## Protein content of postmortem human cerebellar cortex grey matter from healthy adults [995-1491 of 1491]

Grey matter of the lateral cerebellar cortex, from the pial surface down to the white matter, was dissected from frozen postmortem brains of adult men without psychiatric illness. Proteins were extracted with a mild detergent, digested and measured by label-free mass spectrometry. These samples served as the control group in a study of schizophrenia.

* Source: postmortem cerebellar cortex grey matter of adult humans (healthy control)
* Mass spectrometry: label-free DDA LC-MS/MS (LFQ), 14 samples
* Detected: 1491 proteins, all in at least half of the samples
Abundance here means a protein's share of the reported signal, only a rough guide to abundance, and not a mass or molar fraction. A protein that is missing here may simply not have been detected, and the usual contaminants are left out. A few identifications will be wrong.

995. SNRPA	63 ppm
996. PLIN3	63 ppm
997. THOP1	63 ppm
998. NAGK	63 ppm
999. PFDN1	62 ppm
1000. TECR	62 ppm
1001. HSDL1	62 ppm
1002. EIF4B	62 ppm
1003. PGM2	62 ppm
1004. SEC14L2	61 ppm
1005. RPL22	61 ppm
1006. RGS7	61 ppm
1007. HYOU1	61 ppm
1008. CIRBP	61 ppm
1009. PSMA1	61 ppm
1010. ACOT9	60 ppm
1011. DCLK1	60 ppm
1012. MTCL3	60 ppm
1013. FUBP1	60 ppm
1014. PALS2	60 ppm
1015. AMER2	60 ppm
1016. RPS3	59 ppm
1017. HMGB2	59 ppm
1018. NDUFAF2	59 ppm
1019. CISD2	59 ppm
1020. SFXN3	59 ppm
1021. SLC2A1	59 ppm
1022. VPS29	58 ppm
1023. BCLAF1	58 ppm
1024. MAPRE1	58 ppm
1025. ELAVL3	58 ppm
1026. LGI1	58 ppm
1027. MYO18A	58 ppm
1028. CAPN2	58 ppm
1029. AP3M2	57 ppm
1030. ME2	57 ppm
1031. MAGOHB/MAGOH	57 ppm
1032. OGDHL	57 ppm
1033. SNAP25	57 ppm
1034. DBN1	56 ppm
1035. THUMPD1	56 ppm
1036. DMXL2	56 ppm
1037. ZNF207	56 ppm
1038. IDH1	55 ppm
1039. CUL3	55 ppm
1040. RP2	55 ppm
1041. ANXA11	55 ppm
1042. AAK1	54 ppm
1043. APP	54 ppm
1044. GRB2	54 ppm
1045. SARNP	54 ppm
1046. NANS	54 ppm
1047. ATP2A3	54 ppm
1048. KYAT3	54 ppm
1049. EWSR1	53 ppm
1050. DEK	53 ppm
1051. FNBP1	53 ppm
1052. PRMT5	53 ppm
1053. GPHN	52 ppm
1054. PSME2	52 ppm
1055. TPT1	52 ppm
1056. BAG3	52 ppm
1057. SYT12	51 ppm
1058. GPRIN3	51 ppm
1059. SLC1A4	51 ppm
1060. GNB5	51 ppm
1061. RPL3	51 ppm
1062. SH3BGRL3	51 ppm
1063. ANXA3	50 ppm
1064. UGGT1	50 ppm
1065. TARDBP	50 ppm
1066. BLVRA	50 ppm
1067. GPM6B	50 ppm
1068. CNTNAP1	50 ppm
1069. MTCH1	50 ppm
1070. SERPINB1	50 ppm
1071. CP	50 ppm
1072. ELOC	50 ppm
1073. NAE1	50 ppm
1074. CNTNAP2	50 ppm
1075. CNN3	49 ppm
1076. CAPN1	49 ppm
1077. NMT1	49 ppm
1078. PPP1CA	49 ppm
1079. NUMA1	49 ppm
1080. HDGFL2	49 ppm
1081. TRIM28	49 ppm
1082. NDUFB3	49 ppm
1083. EIF1AX/EIF1AY	49 ppm
1084. ME3	49 ppm
1085. CYC1	48 ppm
1086. CACNA2D1	48 ppm
1087. NRXN3	48 ppm
1088. PPIF	48 ppm
1089. MMUT	48 ppm
1090. SGTB	48 ppm
1091. NDUFB6	47 ppm
1092. TXN2	47 ppm
1093. RAB5A	47 ppm
1094. ALYREF	47 ppm
1095. IDI1	47 ppm
1096. NDUFB8	47 ppm
1097. TOM1L2	47 ppm
1098. AP2S1	46 ppm
1099. TPD52L2	46 ppm
1100. ROCK2	46 ppm
1101. SEPHS1	46 ppm
1102. PTGR2	46 ppm
1103. PREPL	46 ppm
1104. AP3D1	45 ppm
1105. SCAMP5	45 ppm
1106. COMT	45 ppm
1107. RCN2	45 ppm
1108. KPNA3	45 ppm
1109. NAP1L1	45 ppm
1110. GCLC	45 ppm
1111. RBBP4/RBBP7	44 ppm
1112. NOMO1/NOMO3/NOMO2	44 ppm
1113. UFC1	44 ppm
1114. HUWE1	44 ppm
1115. STOM	44 ppm
1116. UBXN7	44 ppm
1117. RALB	44 ppm
1118. SNRPD1	44 ppm
1119. PTGES3	44 ppm
1120. ARHGAP1	44 ppm
1121. HOMER3	44 ppm
1122. NDUFB5	44 ppm
1123. MAVS	44 ppm
1124. EXOG	43 ppm
1125. PSMD1	43 ppm
1126. ITSN1	43 ppm
1127. KCNAB2	43 ppm
1128. DAG1	43 ppm
1129. PPM1A	43 ppm
1130. RAB3GAP2	43 ppm
1131. AP1M1	42 ppm
1132. SAA1	42 ppm
1133. TIMM8A	42 ppm
1134. HNMT	42 ppm
1135. AKR1C1/AKR1C2	42 ppm
1136. SF3B3	42 ppm
1137. DGLUCY	42 ppm
1138. MRPL12	42 ppm
1139. SPAG9	41 ppm
1140. GLG1	41 ppm
1141. CLIP1	41 ppm
1142. DIABLO	41 ppm
1143. RPS23	41 ppm
1144. CLASP1	41 ppm
1145. GGCT	41 ppm
1146. TRAP1	40 ppm
1147. PPP2R2A	40 ppm
1148. SNX5	40 ppm
1149. CTSZ	40 ppm
1150. COL6A1	39 ppm
1151. KCTD8	39 ppm
1152. SCN2A	39 ppm
1153. DNAJA4	39 ppm
1154. STX12	39 ppm
1155. LYPLA1	39 ppm
1156. YES1/FYN	39 ppm
1157. SBDS	39 ppm
1158. KYAT1	39 ppm
1159. HGS	38 ppm
1160. TOM1	38 ppm
1161. DHRS7	38 ppm
1162. PURA/PURB/PURG	38 ppm
1163. APOA2	38 ppm
1164. RPS17	38 ppm
1165. HSBP1	38 ppm
1166. RARS1	38 ppm
1167. TIMM13	38 ppm
1168. NAXD	38 ppm
1169. RPA1	38 ppm
1170. AMPD2	38 ppm
1171. CLSTN1	38 ppm
1172. RUVBL1	38 ppm
1173. RAB12	38 ppm
1174. APOO	37 ppm
1175. NONO	37 ppm
1176. GMPR2	37 ppm
1177. ACIN1	37 ppm
1178. CHCHD4	37 ppm
1179. BSG	37 ppm
1180. IVD	37 ppm
1181. GDPD1	37 ppm
1182. PSMB5	37 ppm
1183. PADI2	37 ppm
1184. WDR82	37 ppm
1185. RPL11	37 ppm
1186. ARMT1	36 ppm
1187. CRKL	36 ppm
1188. SNX2	36 ppm
1189. SSBP1	36 ppm
1190. NCOA7	36 ppm
1191. SLC6A1	36 ppm
1192. PCBD1	36 ppm
1193. ACAT2	36 ppm
1194. LRRC47	36 ppm
1195. CMAS	36 ppm
1196. MPP1	35 ppm
1197. PRKDC	35 ppm
1198. ABLIM2	35 ppm
1199. RPL29	35 ppm
1200. SH3GL3	34 ppm
1201. CARS1	34 ppm
1202. PACS1	34 ppm
1203. PSMD3	34 ppm
1204. GABBR2	34 ppm
1205. H2AC14/H2AC12/H2AJ/…	34 ppm
1206. RUVBL2	34 ppm
1207. TPP2	34 ppm
1208. EPB41	33 ppm
1209. RAP1GAP2	33 ppm
1210. HIGD1A	33 ppm
1211. DCXR	33 ppm
1212. RAB21	33 ppm
1213. CHGB	33 ppm
1214. USP7	33 ppm
1215. DNAJC11	33 ppm
1216. SLC14A1	32 ppm
1217. GSS	32 ppm
1218. PFDN2	32 ppm
1219. KARS1	32 ppm
1220. FAM169A	32 ppm
1221. DCPS	32 ppm
1222. SPARC	32 ppm
1223. PCYT2	32 ppm
1224. RHOG	32 ppm
1225. NPC2	32 ppm
1226. WDR47	31 ppm
1227. PPME1	31 ppm
1228. SCN2B	31 ppm
1229. GC	31 ppm
1230. CPT2	31 ppm
1231. IST1	31 ppm
1232. PDE1A	31 ppm
1233. ARPC5	31 ppm
1234. IGHG4	31 ppm
1235. AGFG1	31 ppm
1236. FDXR	31 ppm
1237. ARF6	31 ppm
1238. HSD17B8	31 ppm
1239. CNTN2	31 ppm
1240. CTPS2	30 ppm
1241. BTF3L4	30 ppm
1242. EIF3L	30 ppm
1243. PARP1	30 ppm
1244. TNPO2	30 ppm
1245. MTRES1	30 ppm
1246. IARS2	30 ppm
1247. DR1	30 ppm
1248. PSMB7	29 ppm
1249. INPP4A	29 ppm
1250. MIX23	29 ppm
1251. RHEB	29 ppm
1252. IGHM	28 ppm
1253. NADK2	28 ppm
1254. ABHD12	28 ppm
1255. IGHG3	28 ppm
1256. GNG2	28 ppm
1257. HMGCL	28 ppm
1258. PCP4	28 ppm
1259. EIF3B	28 ppm
1260. DNAJB6	28 ppm
1261. EIF3C/EIF3CL	28 ppm
1262. KCNIP4	28 ppm
1263. PRKAR2A	27 ppm
1264. ADAP1	27 ppm
1265. TCEAL6	27 ppm
1266. CLIC1	27 ppm
1267. PFKL	27 ppm
1268. PLCB4	27 ppm
1269. GABBR1	27 ppm
1270. FAM120A	26 ppm
1271. HNRNPA0	26 ppm
1272. RSU1	26 ppm
1273. NQO1	26 ppm
1274. GORASP2	26 ppm
1275. ZC2HC1A	26 ppm
1276. PGM3	26 ppm
1277. PRPF19	26 ppm
1278. PPP2R5E	26 ppm
1279. SAE1	26 ppm
1280. PLXNB2	25 ppm
1281. TIMM44	25 ppm
1282. PGM5	25 ppm
1283. GPX1	25 ppm
1284. GSK3A	25 ppm
1285. ATG7	25 ppm
1286. NT5C2	25 ppm
1287. CACNB4	25 ppm
1288. CYB5B	25 ppm
1289. ANLN	25 ppm
1290. STXBP3	25 ppm
1291. CFH	25 ppm
1292. OAT	25 ppm
1293. XPNPEP1	25 ppm
1294. NIPSNAP2	25 ppm
1295. ARF4	25 ppm
1296. ERO1A	25 ppm
1297. RAD23B	24 ppm
1298. SLC32A1	24 ppm
1299. PITHD1	24 ppm
1300. COL6A2	24 ppm
1301. NLGN4Y/NLGN4X/NLGN1/…	24 ppm
1302. SF3A3	24 ppm
1303. PSMD8	24 ppm
1304. CAB39L	24 ppm
1305. MT-ND5	24 ppm
1306. ME1	24 ppm
1307. ATP5F1D	23 ppm
1308. ENPP4	23 ppm
1309. MTDH	23 ppm
1310. RANBP1	23 ppm
1311. NCEH1	23 ppm
1312. PIP4K2B	23 ppm
1313. USP39	23 ppm
1314. SPCS3	23 ppm
1315. COPS5	23 ppm
1316. NUCB1	23 ppm
1317. TUFM	22 ppm
1318. STIM1	22 ppm
1319. TWF1	22 ppm
1320. EIF3A	22 ppm
1321. RDH13	22 ppm
1322. CYB5A	22 ppm
1323. ITPA	22 ppm
1324. TIMM50	22 ppm
1325. SUCLG2	22 ppm
1326. APPL1	22 ppm
1327. NOLC1	22 ppm
1328. NDUFS6	22 ppm
1329. TBC1D24	22 ppm
1330. MAT2B	22 ppm
1331. BCL2L13	22 ppm
1332. PGM2L1	21 ppm
1333. IARS1	21 ppm
1334. COPS3	21 ppm
1335. ECI1	21 ppm
1336. IPO7	21 ppm
1337. LZIC	21 ppm
1338. CMBL	21 ppm
1339. CELF1	21 ppm
1340. CSDE1	21 ppm
1341. PUF60	21 ppm
1342. QNG1	21 ppm
1343. USO1	20 ppm
1344. VPS13A	20 ppm
1345. CAVIN1	20 ppm
1346. RHOT1	20 ppm
1347. TKFC	20 ppm
1348. VPS45	20 ppm
1349. CAMKK2	20 ppm
1350. RIMS1	20 ppm
1351. MAP2K2	20 ppm
1352. PC	19 ppm
1353. ACTR3	19 ppm
1354. HMOX2	19 ppm
1355. RMDN1	19 ppm
1356. SCFD1	19 ppm
1357. CDS1	19 ppm
1358. HPR	19 ppm
1359. EIF4A3	19 ppm
1360. MVP	19 ppm
1361. CACNA2D2	19 ppm
1362. SERPING1	19 ppm
1363. CARHSP1	19 ppm
1364. CHID1	19 ppm
1365. GABRA6	19 ppm
1366. APOH	19 ppm
1367. PPP2R5D	19 ppm
1368. SMPDL3B	18 ppm
1369. KIF2A	18 ppm
1370. CDKN1B	18 ppm
1371. TXNRD1	18 ppm
1372. GABRA1/GABRA2	18 ppm
1373. GNA13	18 ppm
1374. TGM2	18 ppm
1375. MYEF2	18 ppm
1376. CTNNA2	18 ppm
1377. MT-ND4	18 ppm
1378. FERMT2	18 ppm
1379. LONP1	18 ppm
1380. GRIA4	17 ppm
1381. NUP93	17 ppm
1382. ASPA	17 ppm
1383. CDH2	17 ppm
1384. INPP1	17 ppm
1385. HSD11B1	17 ppm
1386. RELCH	17 ppm
1387. HNRNPM	17 ppm
1388. TCOF1	17 ppm
1389. VPS4B/VPS4A	17 ppm
1390. TNPO1	17 ppm
1391. PPP1R17	17 ppm
1392. SLTM	17 ppm
1393. WASL	17 ppm
1394. DNAJB4	16 ppm
1395. RAB39B	16 ppm
1396. DDX3X	16 ppm
1397. CADM1	16 ppm
1398. ALCAM	16 ppm
1399. DUSP3	16 ppm
1400. SPRYD4	16 ppm
1401. ETFDH	16 ppm
1402. SMC1A	16 ppm
1403. TCERG1	15 ppm
1404. FEN1	15 ppm
1405. RCC2	15 ppm
1406. ASL	15 ppm
1407. RPL10	15 ppm
1408. WDR7	15 ppm
1409. VPS26B	15 ppm
1410. SHANK1	14 ppm
1411. S100A4	14 ppm
1412. MSI2	14 ppm
1413. CAST	14 ppm
1414. PSMD10	14 ppm
1415. ERMN	14 ppm
1416. ARHGEF7	14 ppm
1417. NISCH	14 ppm
1418. EIF5	14 ppm
1419. MYL12A/MYL12B	14 ppm
1420. NDRG1	13 ppm
1421. KIF1A	13 ppm
1422. PLCL1	13 ppm
1423. CPSF7	13 ppm
1424. DPP9	13 ppm
1425. HSPA13	13 ppm
1426. ADHFE1	13 ppm
1427. UBA6	13 ppm
1428. MINK1/MAP4K4	13 ppm
1429. PLXNA4	12 ppm
1430. SORBS1	12 ppm
1431. POR	12 ppm
1432. PBDC1	12 ppm
1433. UNC13C	12 ppm
1434. NAMPT	12 ppm
1435. EIF4G2	12 ppm
1436. SERPINE2	12 ppm
1437. BCAT2	12 ppm
1438. IGHA2	12 ppm
1439. CSNK1G3	11 ppm
1440. ITGAV	11 ppm
1441. NDUFAF6	11 ppm
1442. TIPRL	11 ppm
1443. PPM1F	11 ppm
1444. KGD4	11 ppm
1445. MARK1/MARK3	11 ppm
1446. CD99L2	11 ppm
1447. NUP62	11 ppm
1448. S100A11	11 ppm
1449. ADGRL3	11 ppm
1450. GSTA4	11 ppm
1451. ALKBH5	11 ppm
1452. CALU	11 ppm
1453. SMARCC2	11 ppm
1454. GSPT1/GSPT2	11 ppm
1455. OCIAD1	11 ppm
1456. FMNL2/FMNL3	10 ppm
1457. TM9SF3	10 ppm
1458. CDK5	10 ppm
1459. HNRNPUL2	10 ppm
1460. EXOC4	10 ppm
1461. LAMC1	10 ppm
1462. ERLEC1	9.9 ppm
1463. ARHGEF33	9.8 ppm
1464. CACNA1A	9.6 ppm
1465. DBT	9.2 ppm
1466. ENY2	9 ppm
1467. LGALS3BP	8.9 ppm
1468. PMPCA	8.8 ppm
1469. RMDN3	8.8 ppm
1470. POLDIP3	8.6 ppm
1471. CRABP1	8.5 ppm
1472. RPN2	8.2 ppm
1473. SMU1	8.2 ppm
1474. TOP2B/TOP2A	8 ppm
1475. NOS1	7.7 ppm
1476. NUP214	7.7 ppm
1477. ZFR	7.5 ppm
1478. IQSEC1	7.5 ppm
1479. H2AC7/H2AC25/H2AC4	7.2 ppm
1480. GPS1	7 ppm
1481. LSM14A	7 ppm
1482. TFRC	6.8 ppm
1483. PSMF1	6.7 ppm
1484. WASHC2C/WASHC2A	6.7 ppm
1485. PTPRD	6.6 ppm
1486. MARK2	5.9 ppm
1487. ILKAP	5.5 ppm
1488. FOXK1	4.7 ppm
1489. RPS9	3.7 ppm
1490. PREX1	3.6 ppm
1491. UBLCP1	2.9 ppm